Danio rerio nrd1a Nardilysin

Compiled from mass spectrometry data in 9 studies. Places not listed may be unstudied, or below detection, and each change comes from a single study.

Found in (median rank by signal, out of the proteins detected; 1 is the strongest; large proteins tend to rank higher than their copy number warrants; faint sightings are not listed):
sperm	rank 450 of 4700 (1 study)
PAC2 cells	rank 890 of 6400 (1 study)
eye	rank 1000 of 2700 (1 study)
embryo	rank 1700 of 5700 (2 studies, 1500 to 1800)
atrium	rank 2000 of 5300 (1 study)
ventricle	rank 2000 of 5000 (1 study)
larva	rank 2200 of 6000 (1 study)
liver	rank 2300 of 5200 (1 study)
larval trunk	rank 2900 of 5700 (1 study)

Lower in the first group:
day 28 (late stationary phase) vs day 4 (early exponential phase) — zebrafish PAC2 embryonic cell line cultured cells — 1.9× (n=3)
day 18 (early stationary phase) vs day 7 (mid-exponential phase) — zebrafish PAC2 embryonic cell line cultured cells — 1.6× (n=3)